# Proteins in superficial temporal artery biopsies from younger migraine patients (rows 1–262 of 4192)

Segments of the superficial temporal artery were removed during surgery for temporal migraine, which targets extracranial vessels thought to contribute to localized, throbbing pain. Each biopsy was digested with a collagenase-based enzyme mix, and the recovered material was lysed and analysed. Patients were divided by age, and this page covers the younger group.

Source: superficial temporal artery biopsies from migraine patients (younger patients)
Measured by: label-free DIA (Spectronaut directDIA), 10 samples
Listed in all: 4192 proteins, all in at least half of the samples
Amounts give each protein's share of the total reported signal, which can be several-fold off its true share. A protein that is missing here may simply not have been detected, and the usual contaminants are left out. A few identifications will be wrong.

Rank	Gene	Name	Share (%)
1	COL6A2	Collagen alpha-2(VI) chain	5.1
2	COL6A1	Collagen alpha-1(VI) chain	5
3	HBB	Hemoglobin subunit beta	4.5
4	COL6A3	Collagen alpha-3(VI) chain	4.3
5	ACTB	Actin, cytoplasmic 1	3.9
6	HBA1	Hemoglobin subunit alpha	3.9
7	ANXA2	Annexin A2	2.1
8	SLC4A1	Band 3 anion transport protein	1.4
9	H2AC11/H2AC7/H2AC20/…	Histone H2A type 1	1.2
10	MYL6	Myosin light polypeptide 6	1.2
11	ACTN1	Alpha-actinin-1	1
12	ATP5F1A	ATP synthase F(1) complex subunit alpha, mitochondrial	0.95
13	AOC3	Amine oxidase [copper-containing] 3	0.87
14	CPA3	Mast cell carboxypeptidase A	0.86
15	MYH11	Myosin-11	0.7
16	MYL9	Myosin regulatory light polypeptide 9	0.69
17	FLNA	Filamin-A	0.67
18	FBN1	Fibrillin-1	0.64
19	ALB	Albumin	0.55
20	H2BC11/H2BC17/H2BC3/…	Histone H2B type 1-J	0.54
21	ACTBL2	Beta-actin-like protein 2	0.51
22	LAMB2	Laminin subunit beta-2	0.46
23	ATP5F1B	ATP synthase F(1) complex subunit beta, mitochondrial	0.44
24	SLC25A4	ADP/ATP translocase 1	0.43
25	MYL12B	Myosin regulatory light chain 12B	0.4
26	H4C1	Histone H4	0.39
27	ITGB1	Integrin beta-1	0.39
28	TUBA1B	Tubulin alpha-1B chain	0.38
29	TPM1	Tropomyosin 1 (Alpha), isoform CRA_f	0.35
30	ALDH2	Aldehyde dehydrogenase, mitochondrial	0.35
31	HSP90B1	Endoplasmin	0.35
32	FGG	Fibrinogen gamma chain	0.34
33	TPM2	Tropomyosin beta chain	0.33
34	ANXA5	Annexin A5	0.32
35	LAMC1	Laminin subunit gamma-1	0.31
36	VDAC2	Non-selective voltage-gated ion channel VDAC2	0.3
37	HSPE1	10 kDa heat shock protein, mitochondrial	0.29
38	MYH9	Myosin-9	0.29
39	TUBB4B	Tubulin beta-4B chain	0.29
40	S100A10	Protein S100-A10	0.28
41	IDH2	Isocitrate dehydrogenase [NADP], mitochondrial	0.27
42	SLC2A1	Solute carrier family 2, facilitated glucose transporter member 1	0.26
43	IGHG1	Immunoglobulin heavy constant gamma 1	0.26
44	ANXA6	Annexin A6	0.24
45	APCS	Serum amyloid P-component	0.24
46	DLST	Dihydrolipoyllysine-residue succinyltransferase component of 2-oxoglutarate dehydrogenase complex, mitochondrial	0.23
47	SPTB	Spectrin beta chain, erythrocytic	0.23
48	PHB2	Prohibitin-2	0.23
49	PRDX3	Thioredoxin-dependent peroxide reductase, mitochondrial	0.23
50	HADH	Hydroxyacyl-coenzyme A dehydrogenase, mitochondrial	0.23
51	ALDH1B1	Aldehyde dehydrogenase X, mitochondrial	0.23
52	VIM	Vimentin	0.22
53	PRELP	Prolargin	0.22
54	PHB1	Prohibitin 1	0.22
55	CHMP2B	Charged multivesicular body protein 2b	0.22
56	CYB5R3	NADH-cytochrome b5 reductase 3	0.22
57	SLC25A6	ADP/ATP translocase 3	0.22
58	LAMA5	Laminin subunit alpha-5	0.21
59	OGN	Mimecan	0.21
60	GSN	Gelsolin	0.21
61	COL1A1	Collagen alpha-1(I) chain	0.2
62	CAV1	Caveolin-1	0.2
63	FGB	Fibrinogen beta chain	0.2
64	ENTPD1	Ectonucleoside triphosphate diphosphohydrolase 1	0.2
65	MAOB	Amine oxidase [flavin-containing] B	0.2
66	MAOA	Amine oxidase [flavin-containing] A	0.19
67	MPO	Myeloperoxidase	0.19
68	TAGLN	Transgelin	0.18
69	SDHB	Succinate dehydrogenase [ubiquinone] iron-sulfur subunit, mitochondrial	0.18
70	TMEM109	Voltage-gated monoatomic cation channel TMEM109	0.17
71	GLUD1	Glutamate dehydrogenase 1, mitochondrial	0.17
72	HADHB	Trifunctional enzyme subunit beta, mitochondrial	0.17
73	ITGA1	Integrin alpha-1	0.17
74	YWHAZ	14-3-3 protein zeta/delta	0.17
75	MPZ	Myelin protein P0	0.17
76	RAP1B	Ras-related protein Rap-1b	0.17
77	FGA	Fibrinogen alpha chain	0.17
78	CMA1	Chymase	0.17
79	BCAM	Basal cell adhesion molecule	0.17
80	ITGA2B	Integrin alpha-IIb	0.16
81	ATP5PO	ATP synthase peripheral stalk subunit OSCP, mitochondrial	0.16
82	GNB2	Guanine nucleotide-binding protein G(I)/G(S)/G(T) subunit beta-2	0.16
83	CA1	Carbonic anhydrase 1	0.16
84	GAPDH	Glyceraldehyde-3-phosphate dehydrogenase	0.15
85	P4HB	Protein disulfide-isomerase	0.15
86	CTSG	Cathepsin G	0.15
87	TNC	Tenascin	0.15
88	TUFM	Elongation factor Tu, mitochondrial	0.15
89	RPN1	Dolichyl-diphosphooligosaccharide--protein glycosyltransferase subunit 1	0.14
90	ATP5PD	ATP synthase peripheral stalk subunit d, mitochondrial	0.14
91	APOA1	Apolipoprotein A-I	0.14
92	MDH2	Malate dehydrogenase, mitochondrial	0.14
93	SPTAN1	Spectrin alpha chain, non-erythrocytic 1	0.14
94	MFGE8	Lactadherin	0.14
95	HADHA	Trifunctional enzyme subunit alpha, mitochondrial	0.14
96	TPM4	Tropomyosin alpha-4 chain	0.14
97	GOT2	Aspartate aminotransferase, mitochondrial	0.14
98	PRDX1	Peroxiredoxin-1	0.13
99	SQOR	Sulfide:quinone oxidoreductase, mitochondrial	0.13
100	ATP1A1	Sodium/potassium-transporting ATPase subunit alpha-1	0.13
101	COL1A2	Collagen alpha-2(I) chain	0.12
102	VCL	Vinculin	0.12
103	ATP5MK	ATP synthase F(0) complex subunit k, mitochondrial	0.12
104	HSPA9	Stress-70 protein, mitochondrial	0.12
105	HSPG2	Basement membrane-specific heparan sulfate proteoglycan core protein	0.12
106	SPTA1	Spectrin alpha chain, erythrocytic 1	0.12
107	COX4I1	Cytochrome c oxidase subunit 4 isoform 1, mitochondrial	0.12
108	ACAT1	Acetyl-CoA acetyltransferase, mitochondrial	0.11
109	PKM	Pyruvate kinase PKM	0.11
110	NID1	Nidogen-1	0.11
111	ATP5F1C	ATP synthase F(1) complex subunit gamma, mitochondrial	0.11
112	TPSB2/TPSAB1	Tryptase beta-2	0.11
113	CS	Citrate synthase, mitochondrial	0.11
114	PRDX6	Peroxiredoxin-6	0.11
115	RDX	Radixin	0.11
116	SPTBN1	Spectrin beta chain, non-erythrocytic 1	0.1
117	ANXA1	Annexin A1	0.1
118	RHCE	Blood group Rh(CE) polypeptide	0.1
119	PDIA3	Protein disulfide-isomerase	0.1
120	OGDH	2-oxoglutarate dehydrogenase complex component E1	0.1
121	HSPA5	Endoplasmic reticulum chaperone BiP	0.1
122	EPB42	Protein 4.2	0.1
123	TGFBI	Transforming growth factor-beta-induced protein ig-h3	0.1
124	ALDH4A1	Delta-1-pyrroline-5-carboxylate dehydrogenase, mitochondrial	0.099
125	ACO2	Aconitate hydratase, mitochondrial	0.098
126	RRAS	Ras-related protein R-Ras	0.097
127	PDIA6	Protein disulfide-isomerase A6	0.096
128	SLC25A12	Electrogenic aspartate/glutamate antiporter SLC25A12, mitochondrial	0.094
129	VDAC1	Non-selective voltage-gated ion channel VDAC1	0.093
130	PTGIS	Prostacyclin synthase	0.091
131	CAVIN1	Caveolae-associated protein 1	0.09
132	LUM	Lumican	0.089
133	MCAM	Cell surface glycoprotein MUC18	0.089
134	COL4A2	Collagen alpha-2(IV) chain	0.089
135	COX7A2	Cytochrome c oxidase subunit 7A2, mitochondrial	0.089
136	PFN1	Profilin-1	0.088
137	VDAC3	Non-selective voltage-gated ion channel VDAC3	0.088
138	UQCRC2	Cytochrome b-c1 complex subunit 2, mitochondrial	0.088
139	EPHX1	Epoxide hydrolase 1	0.088
140	BANF1	Barrier-to-autointegration factor	0.087
141	ATP5MG	ATP synthase F(0) complex subunit g, mitochondrial	0.086
142	TLN1	Talin-1	0.085
143	EPB41	Protein 4.1	0.085
144	RHAG	Ammonium transporter Rh type A	0.085
145	CLTC	Clathrin heavy chain 1	0.084
146	NDUFV1	NADH dehydrogenase [ubiquinone] flavoprotein 1, mitochondrial	0.084
147	AK3	GTP:AMP phosphotransferase AK3, mitochondrial	0.084
148	TF	Serotransferrin	0.083
149	CANX	Calnexin	0.082
150	B4DV12	Polyubiquitin-B	0.082
151	LAMP1	Lysosome-associated membrane glycoprotein 1	0.081
152	PGRMC1	Membrane-associated progesterone receptor component 1	0.081
153	NNT	NAD(P) transhydrogenase, mitochondrial	0.081
154	ITGB3	Integrin beta-3	0.081
155	ANK1	Ankyrin-1	0.08
156	A2M	Alpha-2-macroglobulin	0.08
157	SOD2	Superoxide dismutase [Mn], mitochondrial	0.08
158	MACROH2A1	Core histone macro-H2A.1	0.08
159	VTN	Vitronectin	0.08
160	NDUFB4	NADH dehydrogenase [ubiquinone] 1 beta subcomplex subunit 4	0.079
161	APOD	Apolipoprotein D	0.079
162	AMBP	Protein AMBP	0.079
163	TJP2	Tight junction protein 2	0.079
164	STOM	Stomatin	0.078
165	GANAB	Neutral alpha-glucosidase AB	0.078
166	HSPB1	Heat shock protein beta-1	0.078
167	FH	Fumarate hydratase, mitochondrial	0.076
168	TMEM43	Transmembrane protein 43	0.076
169	SLC25A24	Mitochondrial adenyl nucleotide antiporter SLC25A24	0.075
170	ITGA7	Integrin alpha-7	0.074
171	PDHB	Pyruvate dehydrogenase E1 component subunit beta, mitochondrial	0.073
172	SDHA	Succinate dehydrogenase [ubiquinone] flavoprotein subunit, mitochondrial	0.073
173	MYOF	Myoferlin	0.073
174	NIPSNAP3A	Protein NipSnap homolog 3A	0.073
175	MYO1C	Unconventional myosin-Ic	0.072
176	GNAS	Guanine nucleotide-binding protein G(s) subunit alpha isoforms short	0.072
177	ACADM	Medium-chain specific acyl-CoA dehydrogenase, mitochondrial	0.071
178	PRKCSH	Glucosidase 2 subunit beta	0.071
179	COX6C	Cytochrome c oxidase subunit 6C	0.071
180	PLIN2	Perilipin-2	0.071
181	COL3A1	Collagen alpha-1(III) chain	0.07
182	NDUFB11	NADH dehydrogenase [ubiquinone] 1 beta subcomplex subunit 11, mitochondrial	0.069
183	UQCRB	Cytochrome b-c1 complex subunit 7	0.068
184	PPIA	Peptidyl-prolyl cis-trans isomerase A	0.068
185	TINAGL1	Tubulointerstitial nephritis antigen-like	0.067
186	FLOT2	Flotillin-2	0.067
187	APOC1	Apolipoprotein C-I	0.067
188	UQCRC1	Cytochrome b-c1 complex subunit 1, mitochondrial	0.066
189	SSBP1	Single-stranded DNA-binding protein, mitochondrial	0.064
190	TMED9	Transmembrane emp24 domain-containing protein 9	0.064
191	MYADM	Myeloid-associated differentiation marker	0.063
192	ALDH6A1	Methylmalonate-semialdehyde/malonate-semialdehyde dehydrogenase [acylating], mitochondrial	0.063
193	CKB	Creatine kinase B-type	0.062
194	DCXR	L-xylulose reductase	0.062
195	DECR1	2,4-dienoyl-CoA reductase [(3E)-enoyl-CoA-producing], mitochondrial	0.061
196	APMAP	Adipocyte plasma membrane-associated protein	0.061
197	SERPINA1	Alpha-1-antitrypsin	0.061
198	CKAP4	Cytoskeleton-associated protein 4	0.061
199	UQCRFS1	Cytochrome b-c1 complex subunit Rieske, mitochondrial	0.06
200	TLN2	Talin-2	0.06
201	IGHA2	Immunoglobulin heavy constant alpha 2	0.06
202	CD59	CD59 glycoprotein	0.059
203	ANXA11	Annexin A11	0.059
204	ACADVL	Very long-chain specific acyl-CoA dehydrogenase, mitochondrial	0.059
205	HSPD1	60 kDa heat shock protein, mitochondrial	0.059
206	NDUFV2	NADH dehydrogenase [ubiquinone] flavoprotein 2, mitochondrial	0.058
207	PRDX5	Peroxiredoxin-5, mitochondrial	0.058
208	ANXA4	Annexin A4	0.058
209	IMMT	MICOS complex subunit MIC60	0.057
210	NDUFS1	NADH-ubiquinone oxidoreductase 75 kDa subunit, mitochondrial	0.057
211	PPIB	Peptidyl-prolyl cis-trans isomerase B	0.057
212	MT-ATP6	ATP synthase F(0) complex subunit a	0.057
213	HSP90AA1	Heat shock protein HSP 90-alpha	0.056
214	A0A8I5KW61	C-X-C motif chemokine	0.055
215	ACTN4	Alpha-actinin-4	0.055
216	PPA2	Inorganic pyrophosphatase 2, mitochondrial	0.055
217	NPTN	Neuroplastin	0.054
218	LTF	Lactotransferrin	0.054
219	COL18A1	Collagen alpha-1(XVIII) chain	0.054
220	PGRMC2	Membrane-associated progesterone receptor component 2	0.054
221	ETFB	Electron transfer flavoprotein subunit beta	0.053
222	CA2	Carbonic anhydrase 2	0.053
223	ATP5PB	ATP synthase peripheral stalk subunit b, mitochondrial	0.053
224	CAV2	Caveolin-2	0.053
225	CD63	CD63 antigen	0.051
226	AK2	Adenylate kinase 2, mitochondrial	0.051
227	SLC25A5	ADP/ATP translocase 2	0.051
228	COL28A1	Collagen alpha-1(XXVIII) chain	0.051
229	MFAP4	Microfibril-associated glycoprotein 4	0.051
230	H2BC12/H2BC5/H2BC4/…	Histone H2B type 1-K	0.051
231	PRPH	Peripherin	0.051
232	SFXN3	Sideroflexin-3	0.051
233	DPYSL3	Dihydropyrimidinase-related protein 3	0.05
234	NDUFA2	NADH dehydrogenase [ubiquinone] 1 alpha subcomplex subunit 2	0.05
235	ERP29	Endoplasmic reticulum resident protein 29	0.05
236	C9	Complement component C9	0.05
237	TMED10	Transmembrane emp24 domain-containing protein 10	0.049
238	NDUFA5	NADH dehydrogenase [ubiquinone] 1 alpha subcomplex subunit 5	0.049
239	POTEF	POTE ankyrin domain family member F	0.049
240	AK4	Adenylate kinase 4, mitochondrial	0.049
241	THY1	Thy-1 membrane glycoprotein	0.049
242	ECH1	Delta(3,5)-Delta(2,4)-dienoyl-CoA isomerase, mitochondrial	0.049
243	ALDH1A1	Aldehyde dehydrogenase 1A1	0.049
244	C3	Complement C3	0.048
245	NT5E	5'-nucleotidase	0.048
246	NDUFS8	NADH dehydrogenase [ubiquinone] iron-sulfur protein 8, mitochondrial	0.048
247	WDR1	WD repeat-containing protein 1	0.048
248	IARS2	Isoleucine--tRNA ligase, mitochondrial	0.048
249	COL21A1	Collagen alpha-1(XXI) chain	0.046
250	TXNDC5	Thioredoxin domain-containing protein 5	0.046
251	DCN	Decorin	0.045
252	SELENBP1	Methanethiol oxidase	0.045
253	SLC44A2	Choline transporter-like protein 2	0.044
254	HSD17B10	3-hydroxyacyl-CoA dehydrogenase type-2	0.044
255	NDUFS7	NADH dehydrogenase [ubiquinone] iron-sulfur protein 7, mitochondrial	0.044
256	ITGAV	Integrin alpha-V	0.044
257	ITGB4	Integrin beta-4	0.043
258	OXCT1	Succinyl-CoA:3-ketoacid coenzyme A transferase 1, mitochondrial	0.043
259	ANK2	Ankyrin-2	0.043
260	COL14A1	Collagen alpha-1(XIV) chain	0.042
261	AHNAK	Neuroblast differentiation-associated protein AHNAK	0.042
262	CALR	Calreticulin	0.042

The wall's structure shows clearly: collagen VI chains, fibrillin-1 and laminins from the extracellular matrix, and smooth-muscle contractile proteins such as myosin-11 and myosin regulatory light chain 9. Hemoglobin, band 3, albumin and fibrinogen show that the biopsies still held blood.